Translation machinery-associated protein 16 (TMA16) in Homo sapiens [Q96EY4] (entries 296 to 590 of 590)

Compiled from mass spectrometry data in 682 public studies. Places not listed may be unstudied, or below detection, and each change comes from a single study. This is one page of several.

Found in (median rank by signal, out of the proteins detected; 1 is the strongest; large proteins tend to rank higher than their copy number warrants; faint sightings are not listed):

  microglia; #3500 of 7200 (1 study)
  medulloblastoma tumor; #3800 of 8300 (1 study)
  cardiac organoids; #3400 of 6600 (1 study)
  MCF10A cells; #3500 of 7200 (5 studies, 1400 to 4100)
  GAMG cells; #3500 of 7000 (2 studies, 3400 to 3500)
  glioma stem cells; #3900 of 8500 (2 studies, 1900 to 5800)
  peripheral blood mononuclear cells; #3400 of 6500 (2 studies, 2600 to 4100)
  Flp-In 293 cells; #3700 of 7700 (1 study)
  patient-derived glioblastoma cells; #2700 of 4100 (1 study)
  IGROV1 cells; #3000 of 5200 (1 study)
  liver sinusoidal endothelial cells; #3500 of 6800 (1 study)
  GP2d cells; #3300 of 6200 (1 study)
  low-grade serous ovarian carcinoma cell lines; #3100 of 5500 (1 study)
  T47D cells; #3200 of 5900 (3 studies, 2800 to 3800)
  THP-1 macrophages; #3100 of 5500 (3 studies, 3000 to 4200)
  UM-UC-3 cells; #3000 of 5200 (1 study)
  HPAF-II cells; #3000 of 4900 (1 study)
  HepAD38 cells; #2800 of 4400 (1 study)
  KYSE-270 cells; #3900 of 8300 (1 study)
  HUVEC; #3400 of 6500 (5 studies, 2800 to 4200)
  induced neurons; #3700 of 7600 (3 studies, 1600 to 4400)
  A375R cells; #3200 of 5600 (1 study)
  fibroblasts (Homo sapiens with Murine respirovirus); #3700 of 7300 (1 study)
  OVSAHO cells; #3000 of 5000 (1 study)
  A-498 cells; #3700 of 7400 (1 study)
  A673 cells; #3300 of 5900 (2 studies, 2900 to 3800)
  ovarian tumor; #3800 of 7700 (2 studies, 3800 to 3900)
  NIH:OVCAR-3 cells; #3100 of 4900 (1 study)
  N/TERT-1 keratinocytes; #3600 of 6900 (1 study)
  urinary bladder; #3000 of 4600 (1 study)
  foreskin fibroblasts; #3700 of 7200 (1 study)
  keratinocytes; #2800 of 4200 (1 study)
  renal proximal tubular epithelial cells; #3800 of 7500 (1 study)
  astrocytes (Homo sapiens with Human immunodeficiency virus 1 with Severe acute respiratory syndrome coronavirus 2); #3300 of 5600 (1 study)
  renal proximal tubular epithelial cells (Homo sapiens with BK polyomavirus); #3800 of 7500 (1 study)
  BT40 cells; #3000 of 4600 (1 study)
  oral squamous cell carcinoma; #3000 of 4600 (1 study)
  OVCAR-8 cells; #3500 of 6300 (2 studies, 2700 to 4400)
  KCNR cells; #4200 of 8700 (1 study)
  NCI-H2030 cells; #3500 of 6200 (1 study)
  KBM-7 cells; #3900 of 7500 (1 study)
  Caco-2 cells; #3000 of 4500 (1 study)
  HFFF2 cells (Homo sapiens with Human betaherpesvirus 5); #3700 of 6800 (1 study)
  OCI-Ly1 cells; #4000 of 7900 (1 study)
  HK-2 cells (Homo sapiens with Severe acute respiratory syndrome coronavirus 2); #3000 of 4300 (1 study)
  KM12 cells; #3300 of 5500 (2 studies, 2900 to 3800)
  HFFF-TERT fibroblasts; #3700 of 6900 (2 studies, 3300 to 4200)
  pericytes; #3600 of 6500 (1 study)
  osteoblasts; #3800 of 7100 (1 study)
  colorectal tumor; #4500 of 10000 (1 study)
  SK-MEL-28 cells; #4700 of 11000 (1 study)
  lung; #4200 of 8800 (3 studies, 3000 to 5100)
  PNT1A cells; #3300 of 5300 (1 study)
  pelvis bone marrow; #3400 of 5500 (1 study)
  HFFF-TERT fibroblasts (Homo sapiens with Vaccinia virus); #3800 of 6900 (2 studies, 3400 to 4200)
  LS180 cells; #4800 of 11000 (1 study)
  aortic endothelial cells; #4300 of 8600 (1 study)
  HUVEC-CS cells; #3600 of 5900 (1 study)
  Mast97 cells; #4300 of 8700 (1 study)
  LS174T cells; #3600 of 6000 (1 study)
  BT-20 cells; #4200 of 8100 (1 study)
  dermal fibroblasts; #3400 of 5200 (2 studies, 2700 to 4000)
  enteroids; #3700 of 6300 (1 study)
  AsPC-1 cells; #3800 of 6700 (1 study)
  brain endothelial cells; #4300 of 8500 (1 study)
  SW1463 cells; #4300 of 8600 (1 study)
  astrocytes (Homo sapiens with Severe acute respiratory syndrome coronavirus 2); #3500 of 5600 (1 study)
  iPSC-derived cardioids; #3200 of 4600 (1 study)
  A549 cells (Homo sapiens with Human adenovirus C serotype 5); #3600 of 5600 (1 study)
  head and neck squamous cell carcinoma tumor; #4600 of 9200 (1 study)
  urothelial cells (Homo sapiens with BK polyomavirus); #4100 of 7500 (1 study)
  Hep3B2.1-7 cells; #3900 of 6600 (1 study)
  astrocytes; #3600 of 5600 (1 study)
  luminal progenitor cells; #3700 of 5800 (1 study)
  urothelial cells; #4200 of 7500 (1 study)
  U-87 MG cells; #4300 of 7900 (2 studies, 3700 to 4900)
  Panc 10.05 cells; #3600 of 5500 (1 study)
  LM3 cells; #3500 of 5300 (1 study)
  BT-474 cells; #3800 of 6100 (3 studies, 3200 to 3900)
  KURAMOCHI cells; #3500 of 5100 (1 study)
  HaCaT cells; #4500 of 8400 (3 studies, 2200 to 4800)
  kidney endothelial cells; #4500 of 8500 (1 study)
  kidney tubular epithelial cells; #4800 of 9200 (1 study)
  vertebra bone marrow; #3700 of 5400 (1 study)
  Caco-2 cells (Homo sapiens with Severe acute respiratory syndrome coronavirus 2); #3900 of 6100 (2 studies, 2700 to 5100)
  MAST109 cells; #4700 of 8700 (1 study)
  HCCLM3 cells; #3800 of 5800 (1 study)
  DKFZ-BT40 cells; #3800 of 5600 (1 study)
  CD8+ CAR-T cells; #4100 of 6400 (1 study)
  synovial membrane; #4300 of 7000 (1 study)
  Calu-3 cells (Homo sapiens with Severe acute respiratory syndrome coronavirus 2); #4400 of 7400 (3 studies, 3900 to 5100)
  HFFF-TERT fibroblasts (Homo sapiens with Human betaherpesvirus 5); #4300 of 7000 (2 studies, 3300 to 5300)
  D283 Med cells; #5000 of 9600 (1 study)
  fibroblasts (Homo sapiens with human cytomegalovirus); #4200 of 6600 (1 study)
  2-cell embryo; #4000 of 6100 (1 study)
  HFFF-TERT fibroblasts (Homo sapiens with human cytomegalovirus); #3900 of 5800 (1 study)
  THP-1 macrophages (Homo sapiens with Vaccinia virus); #4400 of 7200 (1 study)
  SNU-423 cells; #4200 of 6600 (1 study)
  K029A cells; #4200 of 6600 (1 study)
  liver; #4100 of 6300 (2 studies, 3200 to 5000)
  NCI-H292 cells; #4000 of 6000 (1 study)
  induced hepatocytes; #4000 of 5900 (1 study)
  iPSC-derived astrocytes; #4300 of 6800 (2 studies, 3900 to 4800)
  patient-derived tumoroids; #4300 of 6600 (1 study)
  MCF7 and T47D cells; #4500 of 7400 (1 study)
  prostate cancer organoids; #4500 of 7100 (1 study)
  AC16 cells; #4300 of 6500 (2 studies, 4100 to 4400)
  WM239A cells; #4500 of 7200 (1 study)
  hepatic stellate cells; #4300 of 6400 (1 study)
  organotypic epidermis; #4400 of 6700 (1 study)
  SKOV3-IP1 cells; #4300 of 6300 (1 study)
  lung endothelial cells; #5100 of 8500 (1 study)
  BJ-5ta cells; #4400 of 6400 (1 study)
  COR-L24 cells; #5100 of 8500 (1 study)
  endothelial colony forming cells; #5000 of 8300 (1 study)
  iPSC-derived macrophages; #5300 of 9100 (1 study)
  iPSC-derived endothelial cells; #4600 of 6700 (1 study)
  cholangiocytes; #4900 of 7500 (1 study)
  umbilical vein endothelial cells; #4700 of 6700 (1 study)
  transplanted colon organoids; #4700 of 6700 (1 study)
  SW1990 cells; #4800 of 7000 (1 study)
  ARPE-19 cells; #5200 of 8300 (1 study)
  liver endothelial cells; #5500 of 8400 (1 study)
  cardiac endothelial cells; #5600 of 8400 (1 study)
  iPSC-derived neural cells; #5600 of 8300 (1 study)
  blood outgrowth endothelial cells; #5600 of 8300 (1 study)
  NCI-H660 cells; #6000 of 9500 (1 study)

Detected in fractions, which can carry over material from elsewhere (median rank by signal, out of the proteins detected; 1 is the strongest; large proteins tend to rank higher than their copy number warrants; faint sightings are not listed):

  HEK293 cells, nucleus; #270 of 1200 (1 study)
  K562 cells, lysosomes; #490 of 3700 (1 study)
  Jurkat cells, nucleus; #380 of 1900 (1 study)
  BEAS-2B cells, nucleus; #530 of 3600 (1 study)
  REH cells, nucleus; #380 of 1400 (1 study)
  HAP1 cells, nucleus; #510 of 2400 (1 study)
  HEK293 cells, Sarkosyl-soluble fraction; #680 of 3300 (1 study)
  HEK293T cells, mitochondria; #610 of 2700 (1 study)
  HEK293F cells, nucleus; #850 of 5100 (1 study)
  Huh7 cells, nucleus; #860 of 4200 (1 study)
  HEK293F cells, sucrose cushion pellet; #600 of 2000 (1 study)
  HCT116 cells, nucleus; #700 of 2700 (1 study)
  HEK293 cells, chromatin; #940 of 4500 (1 study)
  naive pluripotent stem cells, chromatin; #1200 of 5600 (1 study)
  BLaER1 cells, chromatin; #1200 of 4800 (1 study)
  MDA-MB-231 cells, nucleus; #1300 of 4600 (1 study)

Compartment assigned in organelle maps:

  nucleus; U2OS cells, NCI-H1975 cells, NCI-H2009 cells, NCI-H727 cells, Flp-In 293 cells

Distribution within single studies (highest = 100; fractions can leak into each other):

  autonomic ganglia cancer cell lines 100, haematopoietic and lymphoid cancer cell lines 62, prostate cancer cell lines 57, ovary cancer cell lines 53, down to pleura cancer cell lines 32
  LCC2 cells 100, MCF7 cells 85, HCC1937 cells 85, HCC1569 cells 81, down to HCC1187 cells 55
  induced pluripotent stem cells 100, embryoid bodies 87, foreskin fibroblasts 35
  induced pluripotent stem cells 100, RKO cells 50, HT-29 cells 44
  HEL92.1.7 cells 100, RS4;11 cells 62, SET-2 cells 59, PLB-985 cells 59, down to KG-1a cells 26
  SU.86.86 cells 100, KYSE-270 cells 69, COR-L24 cells 40, TT cells 18
  induced pluripotent stem cells 100, HUVEC 27, iPSC-derived endothelial cells 23
  Jurkat cells 100, SK-N-AS cells 90, HEK293T cells 78, CAL-33 cells 49
  HCT116 cells 100, HEK293T cells 69, RPE1 cells 47, U2OS cells 34
  HLF cells 100, HLE cells 87, HuH-1 cells 42, PH5CH hepatocytes 42, down to SNU-387 cells 7
  MIA PaCa-2 cells 100, AsPC-1 cells 68, Panc 10.05 cells 66, PANC-1 cells 34, down to HPAC cells 28
  HLF cells 100, HLE cells 87, HuH-1 cells 43, PH5CH cells 42, down to SNU-387 cells 7
  ES-2 cells 100, A2780 cells 87, JHOC-5 cells 70, OVSAHO cells 62, down to CaOV3 cells 16
  NOMO-1 cells 100, K562 cells 58, MOLM-16 cells 48

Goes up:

  primary normal human bronchial epithelial cells (NHBE) grown in culture; SARS-CoV-2 infection vs mock, both vehicle-treated: quantified only in SARS-CoV-2 vehicle (n=6)
  human C3A hepatocellular carcinoma cells; 3D culture vs 2D culture: 2.5× (n=3)
  human Calu-3 cells; SARS-CoV-2 infection (24 h) vs mock: 1.3× (n=3)
  colorectal cancer patient-derived organoid cells expanded in culture; interferon gamma (600 ng/ml, 48 h) vs DMSO vehicle control: 1.5× (n=3)
  human HEK293 Flp-In T-REx cells; ATP5MG-tFT expression vs no fusion protein: quantified only in ATP5MG-tFT (n=4)
  human induced pluripotent stem cells 201B7 vs human dermal fibroblasts HDF1388 in culture; iPSC 201B7 vs parental dermal fibroblasts: 7.7× (n=3)
  human K029A melanoma cells; chronic BRAF-inhibitor resistant vs parental, both DMSO-treated: 3.3× (n=3)
  liver tissue from patients with hepatocellular carcinoma; hepatocellular carcinoma tumor vs adjacent non-tumor tissue: 1.8× (n=124)
  early-stage non-small cell lung cancer tumours; large cell neuroendocrine carcinoma vs adenocarcinoma: 1.3× (n=10)
  human OE33 oesophageal adenocarcinoma cells; radioresistant OE33R vs parental radiosensitive OE33P: 1.6× (n=4)
  human PANC-1 pancreatic cancer cells; PRLX-93936 (500 nM, 10 h) vs DMSO: 1.5× (n=3)
  in vitro differentiated human SGBS adipocytes; 10 µM TBBPA vs DMSO (8 days): 1.8× (n=4)
  in vitro differentiated human SGBS adipocytes; 10 µM TCBPA vs DMSO (8 days): 1.6× (n=4)
  in vitro stimulated primary human T cells; chronic vs acute stimulation at day 6: 2.6× (n=3)
  in vitro stimulated primary human T cells; chronic vs acute stimulation at day 8: 3.7× (n=3)
  PMA-differentiated human THP-1 macrophages; M2-like polarization (IL-4 + IL-13) vs M0 macrophages: 1.9× (n=3)
  human UM-Chor1 chordoma cells expressing Cas9; TBXT-inhibiting DARPin D4 vs control DARPin E3_5, both with non-targeting sgRNA: 1.6× (n=3)
  human UM-Chor1 chordoma cells expressing Cas9; TBXT-inhibiting DARPin D4 vs control DARPin E3_5, both with IGFBP3 knockout: 1.5× (n=3)

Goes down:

  human 1BR3-hTERT immortalized fibroblasts; 6 Gy irradiation (48 h) vs untreated, in PBRM1 knockout cells: 1.8× (n=2)
  human 22Rv1 prostate cancer cells vs human RWPE-1 benign prostate epithelial cells; 22Rv1 prostate cancer cells vs benign RWPE-1 cells, both in MEM: 1.8× (n=3)
  human A431 epidermoid carcinoma cells; gefitinib (48 h) vs untreated, both with control siRNA: 1.4× (n=3)
  primary human brain microvascular endothelial cells expanded in culture; 100 µM paraquat (24 h) vs untreated: 3.6× (n=3)
  human cerebral organoids derived from stem cells; day 70 vs day 0 of differentiation: 1.4× (n=4)
  human cerebral organoids derived from stem cells; day 120 vs day 0 of differentiation: 1.4× (n=4)
  human CHLA-10 Ewing sarcoma cells with doxycycline-inducible EWSR1-FLI1 shRNA; doxycycline-induced EWSR1-FLI1 knockdown vs untreated: 1.6× (n=3)
  10-week cortical organoids differentiated from human induced pluripotent stem cells vs human induced pluripotent stem cells (UCLiOO017-A-1 line); cortical organoids (IDMA medium) vs undifferentiated iPSCs: 6.7× (n=3)
  human neural stem cells differentiated in culture for 14 days vs human neural stem cells in culture; 14 days of differentiation (PBS) vs undifferentiated: 1.6× (n=3)
  human GSC456 glioblastoma stem cells; YRDC knockdown vs control knockdown, both in high threonine medium: 1.3× (n=4)
  human HCC827 lung adenocarcinoma cells; gefitinib-resistant HCC827/GR vs parental HCC827: 1.9× (n=3)
  human HEK293 cells; MRPS27 knockout vs wild type: 1.8× (n=4)
  human HEK293 cells; MRPS31 knockout vs wild type: 1.7× (n=4)
  human HEK293T cells; chronic heat stress 39 °C for 4 days vs 37 °C, Hsp90α knockout: 1.7× (n=3)
  human HEK293T cells; chronic heat stress 39 °C for 4 days vs 37 °C, Hsp90β knockout: 1.5× (n=3)
  CD34-positive hematopoietic stem cells from mobilized peripheral blood of healthy donors, expanded in vitro; 14 days on 3D PDMS scaffolds vs day 0: 1.5× (n=4)
  human Hs578T breast cancer cells; CD44 siRNA knockdown vs control: 1.3× (n=3)
  human HT-1080 fibrosarcoma cells; miR-940 overexpression vs control pre-miR transfection: 2× (n=4)
  human HT-1080 fibrosarcoma cells; RSL3 vs vehicle (DMSO): 1.4× (n=3)
  human HT-1080 cells; PSTK knockout vs wild type, both treated with BSO: 1.5× (n=5)
  human hTERT RPE-1 retinal pigment epithelial cells; ionizing radiation-induced senescence vs proliferating cells: 4.4× (n=4)
  human Huh7.5 hepatoma cells transduced with lentivirus; dengue virus 2 infection vs mock, in empty-vector control cells: 2× (n=5)
  human imBMEP-A immortalized bone marrow erythroid progenitor cells; day 7 vs day 0 of differentiation: 2.2× (n=8)
  NP-40-soluble fraction of human IMR90 lung fibroblasts; replicative senescent vs proliferative: 1.8× (n=4)
  NP-40-soluble fraction of human IMR90 lung fibroblasts; replicative senescent vs proliferative, both ATP-supplemented: 1.6× (n=4)
  total lysate of human IMR90 lung fibroblasts; replicative senescent vs proliferative: 1.6× (n=4)
  proliferative early-passage human IMR90 lung fibroblasts; Inflachromene (5 days) vs untreated: 2× (n=3)
  proliferative early-passage human IMR90 lung fibroblasts; serum starvation (0.01% FBS, 1 day) vs complete medium: 1.6× (n=3)
  induced hepatocytes differentiated from human iPSCs in culture vs human induced pluripotent stem cells; induced hepatocytes vs iPSCs, both control: 2.2× (n=5)
  human hiPSC-derived Ngn2-induced neurons vs human hiPSCs; Ngn2-induced neurons (18 days) vs hiPSCs: 4.1× (n=2)
  H9 human embryonic stem cells differentiating into induced neurons by NGN2 induction; day 1 vs day 0 of neuronal differentiation: 1.5× (n=2)
  H9 human embryonic stem cells differentiating into induced neurons by NGN2 induction; day 2 vs day 0 of neuronal differentiation: 1.8× (n=2)
  H9 human embryonic stem cells differentiating into induced neurons by NGN2 induction; day 4 vs day 0 of neuronal differentiation: 1.5× (n=2)
  H9 human embryonic stem cells differentiating into induced neurons by NGN2 induction; day 6 vs day 0 of neuronal differentiation: 1.4× (n=2); this study has 3 more such comparisons
  human iPSC-derived cells carrying doxycycline-inducible NGN2, cultured feeder-free; day 7 of neuronal induction vs undifferentiated iPSCs: 2.3× (n=3)
  human iPSC-derived cells carrying doxycycline-inducible NGN2, cultured feeder-free; day 14 of neuronal induction vs undifferentiated iPSCs: 2.6× (n=3)
  human iPSC-derived cardiomyocytes; day 60 vs day 5 of maturation, wild type: 9.2× (n=3)
  human iPSC-derived cardiomyocytes; day 60 vs day 5 of maturation, cTnC D65A mutant: 3.9× (n=3)
  human iPSC-derived endothelial cells vs human induced pluripotent stem cells; iPSC-derived endothelial cells (day 21) vs undifferentiated iPSCs: 3.6× (n=3)
  human induced pluripotent stem cells differentiated into keratinocytes in culture; day 17 of differentiation vs day 0: 2.5× (n=5)
  human KOLF2.1J iPSCs differentiated into neurons in culture; day 14 of neuronal differentiation vs undifferentiated iPSCs: quantified only in day 0 (n=5)
  human Ff-I01 iPSCs differentiated into hepatocyte-like cells in 2D culture; day 11 of differentiation vs day 0 iPSCs: 1.3× (n=3)
  human Ff-I01 iPSCs differentiated into hepatocyte-like cells in 2D culture; day 13 of differentiation vs day 0 iPSCs: 2.2× (n=3)
  human Ff-I01 iPSCs differentiated into hepatocyte-like cells in 2D culture; day 17 of differentiation vs day 0 iPSCs: 2.4× (n=2)
  human Ff-I01 iPSCs differentiated into hepatocyte-like cells in 2D culture; day 21 of differentiation vs day 0 iPSCs: 1.8× (n=3)
  human K562 cells with SNORD127 gene inactivated; PMA vs untreated, in SNORD127-inactivated cells: 1.6× (n=3)
  lysosomes isolated by Lyso-IP from human K562 CRISPRi cells (total lysosomal extract); ATP6V1E1 knockdown vs non-targeting control: 1.5× (n=3)
  human LM3 hepatocellular carcinoma cells; MALAT1 knockdown vs negative control: quantified only in control (n=3)
  human LNCaP cells grown in charcoal-stripped serum medium; 10 nM R1881 vs ethanol vehicle: 1.7× (n=3)
  human LUHMES cells differentiated towards neurons in culture; day 15 of differentiation vs day 0, wild type: 2.7× (n=3)
  human MCF10A cells; TGF-β1 (10 days) vs untreated: 1.5× (n=2)
  human MCF7 breast cancer cells; long-term estrogen-deprived (LTED) vs parental, both serum-starved and unstimulated: 2.6× (n=3)
  human MCF7 breast cancer cells; long-term estrogen-deprived (LTED) cells in their own estrogen-free medium vs parental cells in normal medium: 2.5× (n=3)
  human MCF7 breast cancer cells; long-term estrogen deprivation vs parental regular medium: 2.7× (n=3)
  human MDA-MB-231 breast cancer cells; palbociclib (7 days) vs DMSO, in serum-containing medium: 2.6× (n=2)
  human MDA-MB-231 breast cancer cells; palbociclib (7 days) vs DMSO, serum-free medium for the last 24 h: 2.4× (n=3)
  primary human myotubes differentiated in culture from skeletal muscle myoblasts in serum-free medium; day 10 vs day 1 of differentiation, without IGF1: 1.7× (n=4)
  human pancreatic ductal adenocarcinoma cells; JWJ-01-306 (5 days) vs DMSO: 1.7× (n=3)
  human PC3 prostate cancer cells vs human RWPE-1 benign prostate epithelial cells; PC3 prostate cancer cells vs benign RWPE-1 cells, both in MEM: 3.1× (n=3)
  human ReNcell neural stem cells differentiated into neurons; day 3 vs day 0 of neuronal induction, 2D culture: 1.7× (n=2)
  human ReNcell neural stem cells differentiated into neurons; day 8 vs day 0 of neuronal induction, 2D culture: 2.3× (n=2)
  human ReNcell neural stem cells differentiated into neurons; day 18 vs day 0 of neuronal induction, 2D culture: 2.3× (n=2)
  human ReNcell neural stem cells differentiated into neurons; day 3 vs day 0 of neuronal induction, 3D culture: 1.7× (n=2); this study has 2 more such comparisons
  human RPE1 cells arrested in G1 with palbociclib; palbociclib 6 days vs 2 days: 1.6× (n=3)
  human RPE1 cells arrested in G1 with palbociclib; palbociclib alone (enlarged) vs palbociclib plus Torin1 for 6 days: 1.7× (n=3)
  human RPE1 cells arrested in G1 with palbociclib; enlarged cells vs contact-inhibited cells, both in palbociclib for 6 days: 1.4× (n=3)
  human SH-SY5Y neuroblastoma cells; FT671 vs DMSO, undifferentiated: 4.6× (n=3)
  human SH-SY5Y neuroblastoma cells; differentiation for 10 days vs undifferentiated, wild type: 2× (n=3)
  human SUM159 breast cancer cells; MZ1-resistant vs parental: 1.7× (n=4)
  human THP-1 cells; Semliki Forest virus infection vs mock: 2.4× (n=4)
  PMA-differentiated human THP-1 macrophages vs human THP-1 cells; PMA-differentiated M0 macrophages vs undifferentiated THP-1 monocytes: 3.6× (n=3)
  human U251 glioblastoma cells under continuous temozolomide treatment; temozolomide for 6 days vs untreated: 2.7× (n=5)
  human umbilical vein endothelial cells (HUVEC) cultured under flow or static conditions; oscillatory shear stress vs static: 1.7× (n=4)
  human VCaP prostate cancer cells after 2 days in hormone-deprived medium; 1 nM R1881 for 28 h vs DMSO: 1.8× (n=3)
  human WaGa Merkel cell carcinoma cells; TA shRNA knockdown vs no knockdown, both with doxycycline for 9 days: 1.7× (n=3)
  human WaGa Merkel cell carcinoma cells; TA shRNA knockdown vs wild type (10 days): 1.8× (n=3)
  human WI-38 fibroblast cells; aging vs control: 3.6×

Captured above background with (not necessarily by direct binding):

  immunoprecipitates from human chronic lymphocytic leukemia cells vs immunoprecipitates from human B-cell lysates; TCL1A antibody pull-down vs IgG isotype control: quantified only in CLL TCL1A IP (n=3)
  RNA pull-downs from nuclear extract of human cultured cells; modified AMANZI A RNA pull-down vs sense control RNA pull-down: 2.4× (n=3)
  Sid-bait resin pull-downs from human cultured cells; Sid bait pull-down vs resin without bait, untreated cells: quantified only in untreated, Sid (n=3)
  chromatin immunoprecipitates from doxycycline-induced human H9-TCF7L1 embryonic stem cells; anti-FLAG (FLAG-TCF7L1) pull-down vs IgG control: quantified only in FLAG-TCF7L1 (n=3)
  anti-GFP pull-downs from human HEK293 cells expressing ZCCHC4-GFP vs anti-GFP pull-downs from human HEK293 cells expressing GFP; ZCCHC4-GFP pull-down vs GFP alone: 5.9× (n=6)
  StrepTactin pull-downs from human HEK293 Flp-In T-REx cells; wild-type FUBI-eS30-StHA pull-down vs HASt-GFP pull-down: quantified only in FUBI-eS30 WT (n=3)
  StrepTactin pull-downs from human HEK293 Flp-In T-REx cells; G73,74A FUBI-eS30-StHA pull-down vs HASt-GFP pull-down: quantified only in G73,74A mutant (n=3)
  StrepTactin pull-downs from human HEK293 Flp-In T-REx cells; G74V FUBI-eS30-StHA pull-down vs HASt-GFP pull-down: quantified only in G74V mutant (n=3)
  anti-HA pull-downs from human HEK293 cells; wild-type HA-N-MYC pull-down vs control pull-down: 2.1× (n=2)
  anti-FLAG pull-downs from human HEK293 cells stably expressing FLAG-HA-tagged proteins; KAT6A wild-type pull-down vs GFP alone: quantified only in KAT6A wild-type (n=2)
  streptavidin pull-downs from human HEK293 cells; EHMT2-BirA*Flag pull-down vs BirA*Flag alone: 5× (n=3)
  pull-downs with recombinant AMP-Rlig1 from lysates of human HEK293 Rlig1-knockout cells vs pull-downs with beads alone from lysates of human HEK293 Rlig1-knockout cells; AMP-Rlig1 pull-down vs bead control, menadione-treated cells: 8× (n=3)
  pull-downs with recombinant K57A-Rlig1 from lysates of human HEK293 Rlig1-knockout cells vs pull-downs with beads alone from lysates of human HEK293 Rlig1-knockout cells; K57A-Rlig1 pull-down vs bead control, menadione-treated cells: 4.5× (n=3)
  immunoprecipitates from human HEK293T cells; anti-GFP vs anti-IgG pull-down, cells expressing mRFP-Q74 and GFP-SPP: quantified only in anti-GFP, Q74+SPP (n=3)
  streptavidin pull-downs of biotinylated proteins from live human HEK293T cells expressing APEX2 constructs; APEX2-lamin A fusion vs free APEX2: 2.2× (n=4)
  anti-FLAG pull-downs from human HKE3 colon cancer cells; FLAG-MAPK1 pull-down vs empty vector pull-down: 2.3× (n=6)
  anti-FLAG pull-downs from human Huh7 cells; ATG7(2) pull-down vs empty vector pull-down: quantified only in ATG7(2) bait (n=3)
  immunoprecipitates from human JJN3 myeloma cells; anti-DCAF1 pull-down vs IgG pull-down, VPR08 (150)-treated cells: quantified only in DCAF1 VPR08 150 (n=3)
  DNA-bait pull-downs from extracts of human acute leukemia cells; wild-type consensus motif bait vs mutated consensus motif bait: quantified only in consensus wild-type (n=4)
  anti-EVI1 immunoprecipitates from nuclear lysates of human MUTZ3 cells vs IgG control immunoprecipitates from nuclear lysates of human MUTZ3 cells; EVI1 IP vs IgG IP, in 4x PLDLS cells: quantified only in EVI1 IP PLDLS (n=3)
  immunoprecipitates from oocyte-like cells differentiated from human H9 embryonic stem cells with BMP4 and BOLL overexpression; anti-BOLL pull-down vs IgG control pull-down: 3.1× (n=2)
  GFP-Trap pull-downs from human RPE1-hTERT cells expressing GFP-LEO1; GFP-LEO1 pull-down vs blocked beads, untreated cells: quantified only in LEO1 untreated (n=4)
  nucleic acid affinity pull-downs from lysates of human THP-1 cells; poly(I:C) vs poly(C): 4.8× (n=4)

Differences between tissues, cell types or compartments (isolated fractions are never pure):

  Homo sapiens; blood outgrowth endothelial cells vs umbilical vein endothelial cells, both untreated: 2.3× lower (n=3)
  Homo sapiens CD4+ T cells; nucleus vs cytosol, resting cells: 4.4× higher (n=3)
  Homo sapiens cultured cells; nucleus vs cytoplasm in mock-infected cells: 13× higher (n=4)
  Homo sapiens; embryonic stem cells vs foreskin fibroblasts: 1.8× higher (n=3)
  Homo sapiens; fibroblasts vs iPSCs: 2.7× lower (n=3)
  Homo sapiens; foreskin fibroblasts vs H9 embryonic stem cells: 1.6× lower (n=3)
  Homo sapiens; foreskin fibroblasts vs HS980 embryonic stem cells: 1.3× lower (n=3)
  Homo sapiens; immortalized HCMEC/D3 cells vs primary HBMVEC: 1.5× higher (n=3)
  Homo sapiens HEK293F cells; nuclear fraction vs cytoplasmic fraction: 4.2× higher (n=4)
  Homo sapiens; HLE cells vs PH5CH hepatocytes: 2.1× higher (n=3)
  Homo sapiens; HT-29 cells vs iPSCs: 2.2× lower (n=3)
  Homo sapiens; HUVECs vs iPSCs: 3.1× lower (n=3)
  sorted cells of the IDH1-mutant astrocytoma-derived line LGG275 after growth factor withdrawal; CD44-negative GLAST-negative oligodendrocyte-like cells vs CD44-positive GLAST-positive astrocyte-like cells: 2.6× higher (n=3)
  human neural stem cells; nucleus vs whole cell input: 1.9× higher (n=4)
  human neural stem cells; nucleus vs cytosol: 1.9× higher (n=4)
  Homo sapiens; hSYN1::dTomato+ neurons vs SOX2::EGFP+ progenitors at day 60: 1.7× lower (n=3)
  Homo sapiens; ductal organoids vs exocrine tissue: 3.8× lower (n=2)
  Homo sapiens; RKO cells vs iPSCs: 2× lower (n=3)

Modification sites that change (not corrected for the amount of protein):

  K169 acetylation (Q96EY4): human HAP1 cells; HDAC3 knockout with catalytically inactive HDAC3 vs wild type: 1.4× higher (n=3)